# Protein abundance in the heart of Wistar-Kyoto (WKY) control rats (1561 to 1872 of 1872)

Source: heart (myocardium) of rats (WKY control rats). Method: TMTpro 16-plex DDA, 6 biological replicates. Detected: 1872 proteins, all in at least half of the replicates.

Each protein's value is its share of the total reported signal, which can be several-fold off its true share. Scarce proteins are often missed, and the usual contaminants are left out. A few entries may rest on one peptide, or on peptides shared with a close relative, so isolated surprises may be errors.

ATP-binding cassette sub-family F member 1 (Abcf1): 5.2 ppm; Mitochondrial inner membrane m-AAA protease component paraplegin (Spg7): 5.1 ppm; Dual specificity mitogen-activated protein kinase kinase 5 (Map2k5): 5 ppm; Peroxisomal acyl-coenzyme A oxidase 2 (Acox2): 5 ppm; Plasminogen receptor (KT) (Plgrkt): 5 ppm; Oxidation resistance protein 1 (Oxr1): 4.9 ppm; Tryptase (Tpsab1): 4.9 ppm; Arginine-hydroxylase NDUFAF5, mitochondrial (Ndufaf5): 4.9 ppm; Coatomer subunit delta (Arcn1): 4.9 ppm; Putative monooxygenase p33MONOX (P33monox): 4.9 ppm; Glutamine synthetase (Glul): 4.9 ppm; F-box only protein 6 (Fbxo6): 4.9 ppm; Ras-related protein Rab-31 (Rab31): 4.8 ppm; Serum paraoxonase/arylesterase 2 (Pon2): 4.8 ppm; Proliferation-associated protein 2G4 (Pa2g4): 4.8 ppm; Heat shock protein 105 kDa (Hsph1): 4.8 ppm; RNA-binding protein 42 (Rbm42): 4.8 ppm; Tumor necrosis factor receptor superfamily member 6 (Fas): 4.8 ppm; cAMP-dependent protein kinase inhibitor alpha (Pkia): 4.8 ppm; ER membrane protein complex subunit 3 (Emc3): 4.8 ppm.
Ras-related protein Rap-1b (Rap1b): 4.7 ppm; Alpha-adducin (Add1): 4.6 ppm; Syntaxin-binding protein 1 (Stxbp1): 4.6 ppm; Disks large-associated protein 4 (Dlgap4): 4.6 ppm; Prothymosin alpha (Ptma): 4.6 ppm; Harmonin-binding protein USHBP1 (Ushbp1): 4.5 ppm; N-acylglucosamine 2-epimerase (Renbp): 4.5 ppm; Coiled-coil and C2 domain-containing protein 1B (Cc2d1b): 4.4 ppm; Transmembrane glycoprotein NMB (Gpnmb): 4.4 ppm; RNA polymerase-associated protein LEO1 (Leo1): 4.4 ppm; Serine/threonine-protein phosphatase 6 catalytic subunit (Ppp6c): 4.4 ppm; Alanyl-tRNA editing protein Aarsd1 (Aarsd1): 4.4 ppm; von Willebrand factor A domain-containing protein 5A (Vwa5a): 4.4 ppm; Ras GTPase-activating protein 1 (Rasa1): 4.3 ppm; Leukotriene A-4 hydrolase (Lta4h): 4.3 ppm; Farnesyl pyrophosphate synthase (Fdps): 4.3 ppm; Latexin (Lxn): 4.3 ppm; T-kininogen 2 (P08932): 4.3 ppm; Nischarin (Nisch): 4.3 ppm; Glycogen synthase kinase-3 alpha (Gsk3a): 4.3 ppm.
NAD-dependent protein deacetylase sirtuin-2 (Sirt2): 4.3 ppm; Bcl-2-like protein 1 (Bcl2l1): 4.3 ppm; GPI-anchor transamidase component PIGS (Pigs): 4.2 ppm; Ubiquitin-associated protein 1 (Ubap1): 4.2 ppm; Sulfotransferase 1A1 (Sult1a1): 4.2 ppm; Unconventional myosin-Ie (Myo1e): 4.2 ppm; Eukaryotic translation initiation factor 2 subunit 1 (Eif2s1): 4.2 ppm; Interphotoreceptor matrix proteoglycan 2 (Impg2): 4.2 ppm; (3R)-3-hydroxyacyl-CoA dehydrogenase (Hsd17b8): 4.1 ppm; Lactadherin (Mfge8): 4.1 ppm; Eukaryotic translation initiation factor 3 subunit D (Eif3d): 4.1 ppm; Phosphatidylinositol 4-kinase alpha (Pi4ka): 4 ppm; Mitochondrial inner membrane protein Mpv17 (Mpv17): 4 ppm; Rho-related GTP-binding protein RhoB (Rhob): 4 ppm; Guanine nucleotide-binding protein G(I)/G(S)/G(T) subunit beta-3 (Gnb3): 4 ppm; Importin subunit alpha-5 (Kpna1): 3.9 ppm; Cathepsin Z (Ctsz): 3.9 ppm; CXXC motif containing zinc binding protein (Czib): 3.9 ppm; CD276 antigen (Cd276): 3.8 ppm; Espin (Espn): 3.8 ppm.
RNA-binding protein 20 (Rbm20): 3.8 ppm; Nucleolar and coiled-body phosphoprotein 1 (Nolc1): 3.8 ppm; N(4)-(Beta-N-acetylglucosaminyl)-L-asparaginase (Aga): 3.8 ppm; Golgi resident protein GCP60 (Acbd3): 3.8 ppm; Adhesion G protein-coupled receptor L2 (Adgrl2): 3.8 ppm; Cysteine-rich PDZ-binding protein (Cript): 3.8 ppm; A-kinase anchor protein SPHKAP (Sphkap): 3.8 ppm; Actin-histidine N-methyltransferase (Setd3): 3.8 ppm; Mitochondrial import inner membrane translocase subunit Tim17-A (Timm17a): 3.8 ppm; Dipeptidyl peptidase 3 (Dpp3): 3.7 ppm; Jupiter microtubule associated homolog 1 (Jpt1): 3.7 ppm; Neuropilin-1 (Nrp1): 3.7 ppm; Histone H2A.Z (H2az1): 3.7 ppm; E3 ubiquitin-protein ligase TRIM63 (Trim63): 3.7 ppm; Spindlin-1 (Spin1): 3.6 ppm; Follistatin-related protein 1 (Fstl1): 3.6 ppm; Autophagy protein 5 (Atg5): 3.6 ppm; Regulator of microtubule dynamics protein 3 (Rmdn3): 3.5 ppm; Ectonucleotide pyrophosphatase/phosphodiesterase family member 3 (Enpp3): 3.5 ppm; Protein tyrosine phosphatase type IVA 2 (Ptp4a2): 3.5 ppm.
Protein CASC3 (Casc3): 3.5 ppm; Very-long-chain enoyl-CoA reductase (Tecr): 3.5 ppm; Calcium and integrin-binding protein 1 (Cib1): 3.4 ppm; Chitinase domain-containing protein 1 (Chid1): 3.3 ppm; Nuclear pore complex protein Nup155 (Nup155): 3.3 ppm; Serine/threonine-protein kinase WNK1 (Wnk1): 3.3 ppm; AP-1 complex subunit mu-1 (Ap1m1): 3.2 ppm; Cystathionine gamma-lyase (Cth): 3.2 ppm; Rho guanine nucleotide exchange factor 6 (Arhgef6): 3.2 ppm; Arylsulfatase B (Arsb): 3.2 ppm; Protein FAM3C (Fam3c): 3.2 ppm; U5 small nuclear ribonucleoprotein 200 kDa helicase (Snrnp200): 3.2 ppm; Protein AATF (Aatf): 3.1 ppm; Serine hydrolase RBBP9 (Rbbp9): 3.1 ppm; Protein PALS1 (Pals1): 3.1 ppm; Death-associated protein kinase 3 (Dapk3): 3.1 ppm; Formin-binding protein 1-like (Fnbp1l): 3.1 ppm; Poly [ADP-ribose] polymerase 1 (Parp1): 3 ppm; Staphylococcal nuclease domain-containing protein 1 (Snd1): 3 ppm; RRP15-like protein (Rrp15): 3 ppm.
Regulator of G-protein signaling 7 (Rgs7): 3 ppm; Calmodulin-regulated spectrin-associated protein 1 (Camsap1): 3 ppm; Complement component C1q receptor (Cd93): 3 ppm; Prostaglandin F2 receptor negative regulator (Ptgfrn): 3 ppm; Large ribosomal subunit protein eL27 (Rpl27): 3 ppm; Protein S100-A6 (S100a6): 3 ppm; Zinc-alpha-2-glycoprotein (Azgp1): 3 ppm; Transcription initiation factor TFIID subunit 9 (Taf9): 2.9 ppm; COMM domain-containing protein 3 (Commd3): 2.9 ppm; Ubiquitin-like protein 3 (Ubl3): 2.9 ppm; SPRY domain-containing protein 7 (Spryd7): 2.9 ppm; Cyclin-dependent kinase 5 (Cdk5): 2.9 ppm; Neural cell adhesion molecule 1 (Ncam1): 2.8 ppm; Carboxypeptidase N catalytic chain (Cpn1): 2.8 ppm; Kelch-like protein 22 (Klhl22): 2.8 ppm; Myc box-dependent-interacting protein 1 (Bin1): 2.8 ppm; Death domain-containing membrane protein NRADD (Nradd): 2.7 ppm; DNA repair nuclease/redox regulator APEX1 (Apex1): 2.7 ppm; Dolichyl-diphosphooligosaccharide--protein glycosyltransferase 48 kDa subunit (Ddost): 2.6 ppm; NHP2-like protein 1 (Snu13): 2.6 ppm.
Sodium channel protein type 5 subunit alpha (Scn5a): 2.6 ppm; Protein cordon-bleu (Cobl): 2.6 ppm; Syntaxin-18 (Stx18): 2.6 ppm; Long-chain-fatty-acid--CoA ligase 6 (Acsl6): 2.6 ppm; Cytochrome P450 4B1 (Cyp4b1): 2.6 ppm; RanBP-type and C3HC4-type zinc finger-containing protein 1 (Rbck1): 2.5 ppm; Hepatoma-derived growth factor-related protein 2 (Hdgfl2): 2.5 ppm; Mast cell protease 8 (Mcpt8): 2.5 ppm; NADH dehydrogenase (ubiquinone) complex I, assembly factor 6 (Ndufaf6): 2.5 ppm; Ubiquitin-conjugating enzyme E2 Z (Ube2z): 2.5 ppm; Vitamin K epoxide reductase complex subunit 1-like protein 1 (Vkorc1l1): 2.4 ppm; Guanine nucleotide-binding protein subunit alpha-13 (Gna13): 2.4 ppm; Elongator complex protein 5 (Elp5): 2.4 ppm; Serine/threonine-protein phosphatase 1 regulatory subunit 10 (Ppp1r10): 2.4 ppm; Beta-hexosaminidase subunit alpha (Hexa): 2.4 ppm; Prolyl 4-hydroxylase subunit alpha-1 (P4ha1): 2.4 ppm; Cullin-3 (Cul3): 2.4 ppm; Poly(U)-binding-splicing factor PUF60 (Puf60): 2.4 ppm; Cyclic GMP-AMP phosphodiesterase SMPDL3A (Smpdl3a): 2.4 ppm; Phosphoribosyl pyrophosphate synthase-associated protein 1 (Prpsap1): 2.3 ppm.
Serine/threonine-protein kinase TNNI3K (Tnni3k): 2.3 ppm; DnaJ homolog subfamily C member 2 (Dnajc2): 2.3 ppm; NADPH:adrenodoxin oxidoreductase, mitochondrial (Fdxr): 2.3 ppm; Probable E3 ubiquitin-protein ligase IRF2BPL (Irf2bpl): 2.3 ppm; ELAV-like protein 1 (Elavl1): 2.2 ppm; Casein kinase I isoform alpha (Csnk1a1): 2.2 ppm; BAG family molecular chaperone regulator 5 (Bag5): 2.2 ppm; Nuclear pore complex protein Nup54 (Nup54): 2.2 ppm; Coiled-coil domain-containing protein 127 (Ccdc127): 2.2 ppm; AN1-type zinc finger protein 6 (Zfand6): 2.1 ppm; Carboxypeptidase D (Cpd): 2.1 ppm; Neprilysin (Mme): 2.1 ppm; Mitochondrial ornithine transporter 1 (Slc25a15): 2.1 ppm; Reticulon-2 (Rtn2): 2.1 ppm; Splicing factor 3A subunit 2 (Sf3a2): 2.1 ppm; Tubulin-specific chaperone E (Tbce): 2.1 ppm; RAC-beta serine/threonine-protein kinase (Akt2): 2.1 ppm; Interleukin-6 receptor subunit beta (Il6st): 2 ppm; Histone-binding protein RBBP7 (Rbbp7): 2 ppm; Centromere/kinetochore protein zw10 homolog (Zw10): 2 ppm.
Collagen alpha-1(II) chain (Col2a1): 2 ppm; Carbonic anhydrase 4 (Ca4): 2 ppm; Phosphatidate cytidylyltransferase 2 (Cds2): 2 ppm; Large ribosomal subunit protein eL28 (Rpl28): 2 ppm; Fascin (Fscn1): 2 ppm; Integral membrane protein 2B (Itm2b): 2 ppm; Phenylalanine--tRNA ligase, mitochondrial (Fars2): 2 ppm; ATP-binding cassette sub-family C member 9 (Abcc9): 1.9 ppm; Keratin, type I cytoskeletal 20 (Krt20): 1.9 ppm; Exocyst complex component 2 (Exoc2): 1.9 ppm; Dysbindin (Dtnbp1): 1.9 ppm; BRO1 domain-containing protein BROX (Brox): 1.9 ppm; ADP-ribosylhydrolase ARH1 (Adprh): 1.9 ppm; ATP synthase F(0) complex subunit C1, mitochondrial (Atp5mc1): 1.9 ppm; ATP-dependent zinc metalloprotease YME1L1 (Yme1l1): 1.9 ppm; Beta-hexosaminidase subunit beta (Hexb): 1.9 ppm; Deubiquitinating protein VCPIP1 (Vcpip1): 1.8 ppm; Protein diaphanous homolog 1 (Diaph1): 1.8 ppm; UPF0696 protein C11orf68 homolog (Bles03): 1.8 ppm; Dynein light chain 1, cytoplasmic (Dynll1): 1.8 ppm.
Protein transport protein Sec61 subunit alpha isoform 1 (Sec61a1): 1.8 ppm; Superkiller complex protein 8 (Skic8): 1.8 ppm; Calcium uptake protein 2, mitochondrial (Micu2): 1.8 ppm; DNA-binding protein inhibitor ID-1 (Id1): 1.8 ppm; Dihydroxyacetone phosphate acyltransferase (Gnpat): 1.8 ppm; Rho family-interacting cell polarization regulator 1 (Ripor1): 1.8 ppm; Calsequestrin-1 (Casq1): 1.7 ppm; C4b-binding protein beta chain (C4bpb): 1.7 ppm; GDP-fucose protein O-fucosyltransferase 4 (Fut11): 1.7 ppm; LysM and putative peptidoglycan-binding domain-containing protein 1 (Lysmd1): 1.7 ppm; Cysteine and histidine-rich domain-containing protein 1 (Chordc1): 1.7 ppm; Pro-epidermal growth factor (Egf): 1.7 ppm; Secernin-2 (Scrn2): 1.7 ppm; Coiled-coil domain-containing protein 80 (Ccdc80): 1.6 ppm; Guanylate-binding protein 2 (Gbp2): 1.6 ppm; NADH-ubiquinone oxidoreductase chain 2 (Mt-nd2): 1.6 ppm; Protein Niban 2 (Niban2): 1.6 ppm; Swi5-dependent recombination DNA repair protein 1 homolog (Sfr1): 1.6 ppm; Syntaxin-4 (Stx4): 1.5 ppm; DNA repair protein SWI5 homolog (Swi5): 1.5 ppm.
GMP synthase [glutamine-hydrolyzing] (Gmps): 1.5 ppm; Junctional adhesion molecule A (F11r): 1.5 ppm; Dynein light chain Tctex-type 1 (Dynlt1): 1.5 ppm; Ribosome-releasing factor 2, mitochondrial (Gfm2): 1.5 ppm; ADP-ribosylation factor-like protein 1 (Arl1): 1.4 ppm; ATP synthase F(0) complex subunit a (Mt-atp6): 1.4 ppm; Pyroglutamyl-peptidase 1 (Pgpep1): 1.4 ppm; Sarcoplasmic/endoplasmic reticulum calcium ATPase 1 (Atp2a1): 1.4 ppm; GTPase KRas (Kras): 1.4 ppm; Tyrosine--tRNA ligase, mitochondrial (Yars2): 1.4 ppm; Unconventional myosin-Ia (Myo1a): 1.4 ppm; Serine/threonine-protein kinase mTOR (Mtor): 1.4 ppm; Mannosyl-oligosaccharide glucosidase (Mogs): 1.4 ppm; Isopentenyl-diphosphate Delta-isomerase 1 (Idi1): 1.3 ppm; Glycerate kinase (Glyctk): 1.3 ppm; Mitochondrial intermediate peptidase (Mipep): 1.3 ppm; Pikachurin (Egflam): 1.3 ppm; Pre-mRNA-splicing factor ISY1 homolog (Isy1): 1.3 ppm; Putative hydrolase DDAH2 (Ddah2): 1.3 ppm; Eukaryotic translation initiation factor 3 subunit B (Eif3b): 1.2 ppm.
Protein Z-dependent protease inhibitor (Serpina10): 1.2 ppm; TRAF-type zinc finger domain-containing protein 1 (Trafd1): 1.2 ppm; Lysosomal acid phosphatase (Acp2): 1.2 ppm; Protein PRRC1 (Prrc1): 1.2 ppm; ADP-ribosylation factor GTPase-activating protein 2 (Arfgap2): 1.2 ppm; Nestin (Nes): 1.2 ppm; Sorting nexin-24 (Snx24): 1.2 ppm; Ras-related protein Rab-27B (Rab27b): 1.2 ppm; Guanidinoacetate N-methyltransferase (Gamt): 1.2 ppm; Sharpin (Sharpin): 1.1 ppm; Arsenite methyltransferase (As3mt): 1.1 ppm; Ras-related protein Rab-18 (Rab18): 1.1 ppm; NEDD8-activating enzyme E1 regulatory subunit (Nae1): 1.1 ppm; F-BAR domain only protein 2 (Fcho2): 1.1 ppm; Eukaryotic translation initiation factor 3 subunit E (Eif3e): 1.1 ppm; Aldehyde dehydrogenase family 16 member A1 (Aldh16a1): 1.1 ppm; Ribosyldihydronicotinamide dehydrogenase [quinone] (Nqo2): 1.1 ppm; Threonine--tRNA ligase, mitochondrial (Tars2): 1.1 ppm; Ubiquitin thioesterase OTU1 (Yod1): 1 ppm; Serine/threonine-protein kinase Nek7 (Nek7): 1 ppm.
Leucine zipper protein 1 (Luzp1): 1 ppm; Methionyl-tRNA formyltransferase, mitochondrial (Mtfmt): 0.99 ppm; ATP synthase subunit C lysine N-methyltransferase (Atpsckmt): 0.96 ppm; THO complex subunit 6 homolog (Thoc6): 0.95 ppm; Protein O-glucosyltransferase 3 (Poglut3): 0.95 ppm; Alpha-ketoglutarate-dependent dioxygenase FTO (Fto): 0.93 ppm; CCR4-NOT transcription complex subunit 9 (Cnot9): 0.91 ppm; Glucoside xylosyltransferase 1 (Gxylt1): 0.89 ppm; Zinc-regulated GTPase metalloprotein activator 1 (Zng1): 0.89 ppm; Survival of motor neuron-related-splicing factor 30 (Smndc1): 0.88 ppm; Beta-adrenergic receptor kinase 1 (Grk2): 0.87 ppm; Dynein axonemal light chain 1 (Dnal1): 0.86 ppm; Coronin-1B (Coro1b): 0.86 ppm; Serum amyloid P-component (Apcs): 0.82 ppm; Leucine carboxyl methyltransferase 1 (Lcmt1): 0.79 ppm; Aspartate--tRNA ligase, cytoplasmic (Dars1): 0.78 ppm; Tripartite motif-containing protein 54 (Trim54): 0.78 ppm; Glycine amidinotransferase, mitochondrial (Gatm): 0.77 ppm; Malectin (Mlec): 0.77 ppm; Hydroxymethylglutaryl-CoA synthase, mitochondrial (Hmgcs2): 0.76 ppm.
Nitric oxide synthase 3 (Nos3): 0.74 ppm; Ras-related protein Rap-2b (Rap2b): 0.74 ppm; Tudor domain-containing protein 3 (Tdrd3): 0.74 ppm; Glutaminase kidney isoform, mitochondrial (Gls): 0.73 ppm; Peptide chain release factor 1-like, mitochondrial (Mtrf1l): 0.71 ppm; 14-3-3 protein gamma (Ywhag): 0.71 ppm; Coatomer subunit beta' (Copb2): 0.7 ppm; Sorting nexin-17 (Snx17): 0.67 ppm; Collagen alpha-1(V) chain (Col5a1): 0.66 ppm; Splicing regulatory glutamine/lysine-rich protein 1 (Srek1): 0.65 ppm; Very low-density lipoprotein receptor (Vldlr): 0.62 ppm; RNA-binding protein 8A (Rbm8a): 0.59 ppm; Heat shock-related 70 kDa protein 2 (Hspa2): 0.58 ppm; Immunoglobulin superfamily member 1 (Igsf1): 0.58 ppm; Reticulophagy regulator 1 (Retreg1): 0.57 ppm; Replication termination factor 2 (Rtf2): 0.56 ppm; A-kinase anchor protein 1, mitochondrial (Akap1): 0.54 ppm; Growth factor receptor-bound protein 14 (Grb14): 0.53 ppm; AKT-interacting protein (Aktip): 0.53 ppm; Large ribosomal subunit protein uL15 (Rpl27a): 0.49 ppm.
Pterin-4-alpha-carbinolamine dehydratase (Pcbd1): 0.48 ppm; Keratinocyte differentiation-associated protein (Krtdap): 0.46 ppm; ADP-ribosylation factor-like protein 2-binding protein (Arl2bp): 0.46 ppm; Antigen peptide transporter 2 (Tap2): 0.43 ppm; Protein farnesyltransferase subunit beta (Fntb): 0.36 ppm; Chondroitin sulfate proteoglycan 4 (Cspg4): 0.33 ppm; V-type proton ATPase subunit C 1 (Atp6v1c1): 0.28 ppm; NEDD8-activating enzyme E1 catalytic subunit (Uba3): 0.28 ppm; Chloride channel protein 2 (Clcn2): 0.27 ppm; Myosin-3 (Myh3): 0.27 ppm; Hamartin (Tsc1): 0.26 ppm; Phosphatidylinositol 4,5-bisphosphate 3-kinase catalytic subunit alpha isoform (Pik3ca): 0.19 ppm; Glycerophosphocholine phosphodiesterase GPCPD1 (Gpcpd1): 0.19 ppm; Pleckstrin homology domain-containing family M member 1 (Plekhm1): 0.15 ppm; Glutamine-dependent NAD(+) synthetase (Nadsyn1): 0.13 ppm; Calpain-1 catalytic subunit (Capn1): 0.12 ppm; DDB1- and CUL4-associated factor 11 (Dcaf11): 0.09 ppm; Ufm1-specific protease 2 (Ufsp2): 0.084 ppm; Coronin-6 (Coro6): 0.082 ppm; Coatomer subunit beta (Copb1): 0.082 ppm.
Arginine-glutamic acid dipeptide repeats protein (Rere): 0.078 ppm; Phosphatidylinositol 3-kinase regulatory subunit alpha (Pik3r1): 0.078 ppm; Actin-related protein 2/3 complex subunit 1B (Arpc1b): 0.078 ppm; Cytochrome c, testis-specific (Cyct): 0.077 ppm; STE20/SPS1-related proline-alanine-rich protein kinase (Stk39): 0.076 ppm; Mevalonate kinase (Mvk): 0.075 ppm; Nuclear factor 1 A-type (Nfia): 0.074 ppm; N-lysine methyltransferase SMYD2 (Smyd2): 0.073 ppm; Progranulin (Grn): 0.071 ppm; Vesicle-trafficking protein SEC22b (Sec22b): 0.069 ppm; Chromodomain-helicase-DNA-binding protein 5 (Chd5): 0.069 ppm; Syntenin-1 (Sdcbp): 0.057 ppm.